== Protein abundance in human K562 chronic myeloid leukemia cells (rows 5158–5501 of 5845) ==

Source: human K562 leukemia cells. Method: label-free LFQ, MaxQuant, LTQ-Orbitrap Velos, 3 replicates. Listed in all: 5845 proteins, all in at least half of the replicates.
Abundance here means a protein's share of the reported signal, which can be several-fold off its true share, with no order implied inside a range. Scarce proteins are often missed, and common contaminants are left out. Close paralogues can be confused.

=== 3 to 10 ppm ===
- AADAT Kynurenine/alpha-aminoadipate aminotransferase, mitochondrial
- AAK1 AP2-associated protein kinase 1
- ABHD11 sn-1-specific diacylglycerol lipase ABHD11
- ABR Active breakpoint cluster region-related protein
- ACAD10 Acyl-CoA dehydrogenase family member 10
- ADAM15 Disintegrin and metalloproteinase domain-containing protein 15
- ADCK1 AarF domain-containing protein kinase 1
- AFG1L AFG1-like ATPase
- AKAP10 A-kinase anchor protein 10, mitochondrial
- AKAP17A A-kinase anchor protein 17A
- ALAD Delta-aminolevulinic acid dehydratase
- ALDH5A1 Succinate-semialdehyde dehydrogenase, mitochondrial
- ALG6 Dolichyl pyrophosphate Man9GlcNAc2 alpha-1,3-glucosyltransferase
- AMBRA1 Activating molecule in BECN1-regulated autophagy protein 1
- AMDHD2 N-acetylglucosamine-6-phosphate deacetylase
- AMFR E3 ubiquitin-protein ligase AMFR
- AMOTL1 Angiomotin-like protein 1
- ANTKMT Adenine nucleotide translocase lysine N-methyltransferase
- APPBP2 Amyloid protein-binding protein 2
- ARHGAP29 Rho GTPase-activating protein 29
- ARHGAP45 Rho GTPase-activating protein 45
- ARHGEF10L Rho guanine nucleotide exchange factor 10-like protein
- ARHGEF18 Rho guanine nucleotide exchange factor 18
- ARID4A AT-rich interactive domain-containing protein 4A
- ARL6IP1 ADP-ribosylation factor-like protein 6-interacting protein 1
- ARNT Aryl hydrocarbon receptor nuclear translocator
- ARPP19 cAMP-regulated phosphoprotein 19
- ASB3 Ankyrin repeat and SOCS box protein 3
- ATAD5 ATPase family AAA domain-containing protein 5
- ATG101 Autophagy-related protein 101
- ATP11A Phospholipid-transporting ATPase IH
- AVEN Cell death regulator Aven
- BCL9L B-cell CLL/lymphoma 9-like protein
- BEND3 BEN domain-containing protein 3
- BLTP3B Bridge-like lipid transfer protein family member 3B
- BMI1 Polycomb complex protein BMI-1
- BORCS6 BLOC-1-related complex subunit 6
- BPHL Serine hydrolase BPHL
- BRD1 Bromodomain-containing protein 1
- BRIP1 Fanconi anemia group J protein
- BRWD3 Bromodomain and WD repeat-containing protein 3
- BTBD1 BTB/POZ domain-containing protein 1
- BTD Biotinidase
- C17orf75 Protein Njmu-R1
- C8orf82 UPF0598 protein C8orf82
- CACUL1 CDK2-associated and cullin domain-containing protein 1
- CARMIL1 F-actin-uncapping protein LRRC16A
- CASC3 Protein CASC3
- CASK Peripheral plasma membrane protein CASK
- CASP10 Caspase-10
- CBR3 Carbonyl reductase [NADPH] 3
- CCHCR1 Coiled-coil alpha-helical rod protein 1
- CCM2 Cerebral cavernous malformations 2 protein
- CD276 CD276 antigen
- CD2BP2 CD2 antigen cytoplasmic tail-binding protein 2
- CD47 Leukocyte surface antigen CD47
- CDIPT CDP-diacylglycerol--inositol 3-phosphatidyltransferase
- CDR2 Cerebellar degeneration-related protein 2
- CDYL Chromodomain Y-like protein
- CENPB Major centromere autoantigen B
- CENPM Centromere protein M
- CERCAM Inactive glycosyltransferase 25 family member 3
- CGAS Cyclic GMP-AMP synthase
- CGN Cingulin
- CHD6 Chromodomain-helicase-DNA-binding protein 6
- CLCN6 H(+)/Cl(-) exchange transporter 6
- CLCN7 H(+)/Cl(-) exchange transporter 7
- CLU Clusterin
- COMTD1 Catechol O-methyltransferase domain-containing protein 1
- COQ6 Ubiquinone biosynthesis monooxygenase COQ6, mitochondrial
- COX11 Cytochrome c oxidase assembly protein COX11, mitochondrial
- CPQ Carboxypeptidase Q
- CRAT Carnitine O-acetyltransferase
- CRBN Protein cereblon
- CYTB Cytochrome b
- DAAM1 Disheveled-associated activator of morphogenesis 1
- DAB2 Disabled homolog 2
- DENND4C DENN domain-containing protein 4C
- DERL1 Derlin-1
- DFFB DNA fragmentation factor subunit beta
- DGKA Diacylglycerol kinase alpha
- DNAL1 Dynein axonemal light chain 1
- DNM1 Dynamin-1
- DNMBP Dynamin-binding protein
- DOCK5 Dedicator of cytokinesis protein 5
- DOP1B Protein DOP1B
- DPM3 Dolichol-phosphate mannosyltransferase subunit 3
- DPP8 Dipeptidyl peptidase 8
- DYNC2H1 Cytoplasmic dynein 2 heavy chain 1
- ECHDC3 Enoyl-CoA hydratase domain-containing protein 3, mitochondrial
- ENO3 Beta-enolase
- EOGT EGF domain-specific O-linked N-acetylglucosamine transferase
- ERBB2 Receptor tyrosine-protein kinase erbB-2
- ERF ETS domain-containing transcription factor ERF
- EVPL Envoplakin
- FAM111B Serine protease FAM111B
- FAM169A Soluble lamin-associated protein of 75 kDa
- FAM177A1 Protein FAM177A1
- FAM241A Uncharacterized protein FAM241A
- FAM83B Protein FAM83B
- FANCG Fanconi anemia group G protein
- FASTKD3 FAST kinase domain-containing protein 3, mitochondrial
- FAT1 Protocadherin Fat 1
- FBXO4 F-box only protein 4
- FCSK L-fucose kinase
- FHIT Bis(5'-adenosyl)-triphosphatase
- FIRRM FIGNL1-interacting regulator of recombination and mitosis
- FOXA1 Hepatocyte nuclear factor 3-alpha
- FRMD8 FERM domain-containing protein 8
- FSD1 Fibronectin type III and SPRY domain-containing protein 1
- GALNT5 Polypeptide N-acetylgalactosaminyltransferase 5
- GAS2 Growth arrest-specific protein 2
- GBA2 Non-lysosomal glucosylceramidase
- GEMIN7 Gem-associated protein 7
- GGCX Vitamin K-dependent gamma-carboxylase
- GINS1 DNA replication complex GINS protein PSF1
- GNPTAB N-acetylglucosamine-1-phosphotransferase subunits alpha/beta
- GOLGA5 Golgin subfamily A member 5
- GOLM2 Protein GOLM2
- GRAMD4 GRAM domain-containing protein 4
- GRN Progranulin
- HELZ2 3'-5' exoribonuclease HELZ2
- HJURP Holliday junction recognition protein
- HOOK2 Protein Hook homolog 2
- HOXA10 Homeobox protein Hox-A10
- ICAM2 Intercellular adhesion molecule 2
- IFT122 Intraflagellar transport protein 122 homolog
- IGSF3 Immunoglobulin superfamily member 3
- ING1 Inhibitor of growth protein 1
- INPP5A Inositol polyphosphate-5-phosphatase A
- INSR Insulin receptor
- INTS5 Integrator complex subunit 5
- IRS1 Insulin receptor substrate 1
- ITGA2 Integrin alpha-2
- ITM2C Integral membrane protein 2C
- ITPKA Inositol-trisphosphate 3-kinase A
- ITPR2 Inositol 1,4,5-trisphosphate-gated calcium channel ITPR2
- JUNB Transcription factor JunB
- KANSL3 KAT8 regulatory NSL complex subunit 3
- KBTBD7 Kelch repeat and BTB domain-containing protein 7
- KCT2 Keratinocyte-associated transmembrane protein 2
- KCTD3 BTB/POZ domain-containing protein KCTD3
- KCTD5 BTB/POZ domain-containing protein KCTD5
- KDM4B Lysine-specific demethylase 4B
- KHNYN Protein KHNYN
- KIAA0415 KIAA0415 gene product
- KYAT1 Kynurenine--oxoglutarate transaminase 1
- L3MBTL2 Lethal(3)malignant brain tumor-like protein 2
- LAD1 Ladinin-1
- LAMC1 Laminin subunit gamma-1
- LDHD Probable D-lactate dehydrogenase, mitochondrial
- LDLRAP1 Low density lipoprotein receptor adapter protein 1
- LGALS3 Galectin-3
- LLGL2 LLGL scribble cell polarity complex component 2
- LONRF2 LON peptidase N-terminal domain and RING finger protein 2
- LRCH1 Leucine-rich repeat and calponin homology domain-containing protein 1
- LRRC14 Leucine-rich repeat-containing protein 14
- LRRC8E Volume-regulated anion channel subunit LRRC8E
- LYSMD3 LysM and putative peptidoglycan-binding domain-containing protein 3
- MACO1 Macoilin
- MAGEA3 Melanoma-associated antigen 3
- MALT1 Mucosa-associated lymphoid tissue lymphoma translocation protein 1
- MARCHF6 E3 ubiquitin-protein ligase MARCHF6
- MARCKS Myristoylated alanine-rich C-kinase substrate
- MB21D2 Nucleotidyltransferase MB21D2
- MEA1 Male-enhanced antigen 1
- MED22 Mediator of RNA polymerase II transcription subunit 22
- MED8 Mediator of RNA polymerase II transcription subunit 8
- METAP1D Methionine aminopeptidase 1D, mitochondrial
- METTL6 tRNA N(3)-cytidine methyltransferase METTL6
- MGMT Methylated-DNA--protein-cysteine methyltransferase
- MGRN1 E3 ubiquitin-protein ligase MGRN1
- MICAL2 [F-actin]-monooxygenase MICAL2
- MIS18A Protein Mis18-alpha
- MLKL Mixed lineage kinase domain-like protein
- MRPL27 Large ribosomal subunit protein bL27m
- MRPL51 Large ribosomal subunit protein mL51
- MSTO1 Protein misato homolog 1
- MTCL1 Microtubule cross-linking factor 1
- MTG1 Mitochondrial ribosome-associated GTPase 1
- MTM1 Myotubularin
- MZB1 Marginal zone B- and B1-cell-specific protein
- NAGA Alpha-N-acetylgalactosaminidase
- NANP N-acylneuraminate-9-phosphatase
- NAXD ATP-dependent (S)-NAD(P)H-hydrate dehydratase
- NCK2 Cytoplasmic protein NCK2
- NCOA2 Nuclear receptor coactivator 2
- NCOA6 Nuclear receptor coactivator 6
- NCS1 Neuronal calcium sensor 1
- NEDD1 Protein NEDD1
- NEU1 Sialidase-1
- NF2 Merlin
- NHLRC3 NHL repeat-containing protein 3
- NIPSNAP2 Protein NipSnap homolog 2
- NLRX1 NLR family member X1
- NME3 Nucleoside diphosphate kinase 3
- NR2C2 Nuclear receptor subfamily 2 group C member 2
- NUBP1 Cytosolic Fe-S cluster assembly factor NUBP1
- NXT1 NTF2-related export protein 1
- OARD1 ADP-ribose glycohydrolase OARD1
- OBI1 ORC ubiquitin ligase 1
- OCLN Occludin
- ORF1
- ORMDL2 ORM1-like protein 2
- OSBPL1A Oxysterol-binding protein-related protein 1
- OTULINL Inactive ubiquitin thioesterase OTULINL
- OVCA2 Esterase OVCA2
- PARD6B Partitioning defective 6 homolog beta
- PARP4 Protein mono-ADP-ribosyltransferase PARP4
- PARVA Alpha-parvin
- PBX1 Pre-B-cell leukemia transcription factor 1
- PBXIP1 Pre-B-cell leukemia transcription factor-interacting protein 1
- PDK3 [Pyruvate dehydrogenase (acetyl-transferring)] kinase isozyme 3, mitochondrial
- PGM2L1 Glucose 1,6-bisphosphate synthase
- PHC3 Polyhomeotic-like protein 3
- PHF1 PHD finger protein 1
- PHF14 PHD finger protein 14
- PIAS4 E3 SUMO-protein ligase PIAS4
- PIGO GPI ethanolamine phosphate transferase 3, catalytic subunit
- PIK3R1 Phosphatidylinositol 3-kinase regulatory subunit alpha
- PIP4P1 Type 1 phosphatidylinositol 4,5-bisphosphate 4-phosphatase
- PIP5K1A Phosphatidylinositol 4-phosphate 5-kinase type-1 alpha
- PLEKHO2 Pleckstrin homology domain-containing family O member 2
- POLE4 DNA polymerase epsilon subunit 4
- POLR3F DNA-directed RNA polymerase III subunit RPC6
- POMT2 Protein O-mannosyl-transferase 2
- PPP1R13L RelA-associated inhibitor
- PRXL2A Peroxiredoxin-like 2A
- PRXL2C Peroxiredoxin-like 2C
- PTGR3 Prostaglandin reductase 3
- PTPN13 Tyrosine-protein phosphatase non-receptor type 13
- PTPN7 Tyrosine-protein phosphatase non-receptor type 7
- PTPN9 Tyrosine-protein phosphatase non-receptor type 9
- QSOX1 Sulfhydryl oxidase 1
- R3HDM4 R3H domain-containing protein 4
- RAB2B Ras-related protein Rab-2B
- RAB33B Ras-related protein Rab-33B
- RAB43 Ras-related protein Rab-43
- RABL2A/RABL2B Rab-like protein 2A
- RALGPS2 Ras-specific guanine nucleotide-releasing factor RalGPS2
- RANBP10 Ran-binding protein 10
- RBMXL1 RNA binding motif protein, X-linked-like-1
- REEP5 Receptor expression-enhancing protein 5
- RIC8B Chaperone Ric-8B
- RNF7 RING-box protein 2
- RP2 Protein XRP2
- RPL22L1 Ribosomal protein eL22-like
- RPP25L Ribonuclease P protein subunit p25-like protein
- RRAS Ras-related protein R-Ras
- RSAD1 Radical S-adenosyl methionine domain-containing protein 1, mitochondrial
- RSL24D1 Probable ribosome biogenesis protein RLP24
- RSRC1 Serine/Arginine-related protein 53
- RTKN Rhotekin
- RTN3 Reticulon-3
- RTTN Rotatin
- SCAI Protein SCAI
- SCRN1 Secernin-1
- SDHAF2 Succinate dehydrogenase assembly factor 2, mitochondrial
- SECISBP2L Selenocysteine insertion sequence-binding protein 2-like
- SELENON Selenoprotein N
- SELENOT Thioredoxin reductase-like selenoprotein T
- SERINC3 Serine incorporator 3
- SERPINB8 Serpin B8
- SETD1B Histone-lysine N-methyltransferase SETD1B
- SETMAR Histone-lysine N-methyltransferase SETMAR
- SFR1 Swi5-dependent recombination DNA repair protein 1 homolog
- SH3GL3 Endophilin-A3
- SLC12A7 Solute carrier family 12 member 7
- SLC25A15 Mitochondrial ornithine transporter 1
- SLC30A5 Proton-coupled zinc antiporter SLC30A5
- SLC30A7 Zinc transporter 7
- SLC44A2 Choline transporter-like protein 2
- SLC7A1 High affinity cationic amino acid transporter 1
- SLFN5 Schlafen family member 5
- SMAD3 Mothers against decapentaplegic homolog 3
- SNX24 Sorting nexin-24
- SNX25 Sorting nexin-25
- SORBS3 Vinexin
- SPAG1 Sperm-associated antigen 1
- SPATS2 Spermatogenesis-associated serine-rich protein 2
- SPDL1 Protein Spindly
- STEAP2 Metalloreductase STEAP2
- STK10 Serine/threonine-protein kinase 10
- STK39 STE20/SPS1-related proline-alanine-rich protein kinase
- STON2 Stonin-2
- SUMO2 Small ubiquitin-related modifier 2
- SYK Tyrosine-protein kinase SYK
- SZRD1 SUZ RNA-binding domain-containing
- TACC2 Transforming acidic coiled-coil-containing protein 2
- TADA2B Transcriptional adapter 2-beta
- TAF1 Transcription initiation factor TFIID subunit 1
- TAF1B TATA box-binding protein-associated factor RNA polymerase I subunit B
- TARBP2 RISC-loading complex subunit TARBP2
- TBC1D10A TBC1 domain family member 10A
- TBC1D2B TBC1 domain family member 2B
- TCP11L1 T-complex protein 11-like protein 1
- TJAP1 Tight junction-associated protein 1
- TLK2 Serine/threonine-protein kinase tousled-like 2
- TMC4 Voltage-gated chloride channel TMC4
- TMEM223 Transmembrane protein 223
- TMEM259 Membralin
- TMT1A Thiol S-methyltransferase TMT1A
- TMUB1 Transmembrane and ubiquitin-like domain-containing protein 1
- TNFAIP2 Tumor necrosis factor alpha-induced protein 2
- TNRC18 Trinucleotide repeat-containing gene 18 protein
- TRIM26 Tripartite motif-containing protein 26
- TRIR Telomerase RNA component interacting RNase
- TTF1 Transcription termination factor 1
- TUBGCP6 Gamma-tubulin complex component 6
- TYK2 Non-receptor tyrosine-protein kinase TYK2
- TYW5 tRNA wybutosine-synthesizing protein 5
- UNC13B Protein unc-13 homolog B
- UQCRH Cytochrome b-c1 complex subunit 6, mitochondrial
- USE1 Vesicle transport protein USE1
- VTI1A Vesicle transport through interaction with t-SNAREs homolog 1A
- WASHC3 WASH complex subunit 3
- WDR45B WD repeat domain phosphoinositide-interacting protein 3
- WDR91 WD repeat-containing protein 91
- XPA DNA repair protein complementing XP-A cells
- YEATS2 YEATS domain-containing protein 2
- ZBTB40 Zinc finger and BTB domain-containing protein 40
- ZCCHC17 Zinc finger CCHC domain-containing protein 17
- ZDHHC5 Palmitoyltransferase ZDHHC5
- ZFP36L2 mRNA decay activator protein ZFP36L2
- ZFP91 E3 ubiquitin-protein ligase ZFP91
- ZMIZ1 Zinc finger MIZ domain-containing protein 1
- ZNF384 Zinc finger protein 384
- ZNF428 Zinc finger protein 428

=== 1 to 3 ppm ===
- BRMS1L Breast cancer metastasis-suppressor 1-like protein
- CDK17 Cyclin-dependent kinase 17
- DGKE Diacylglycerol kinase epsilon
- DHX32 Putative pre-mRNA-splicing factor ATP-dependent RNA helicase DHX32
- DTX3L E3 ubiquitin-protein ligase DTX3L
- E2F4 Transcription factor E2F4
- EPCAM Epithelial cell adhesion molecule
- FERMT1 Fermitin family homolog 1
- FOXRED2 FAD-dependent oxidoreductase domain-containing protein 2
- MAU2 MAU2 chromatid cohesion factor homolog
- MICAL1 [F-actin]-monooxygenase MICAL1
- RFT1 Man(5)GlcNAc(2)-PP-dolichol translocation protein RFT1
- SARDH Sarcosine dehydrogenase, mitochondrial
- TM2D3 TM2 domain-containing protein 3
- TRAF6 TNF receptor-associated factor 6
- WIPF2 WAS/WASL-interacting protein family member 2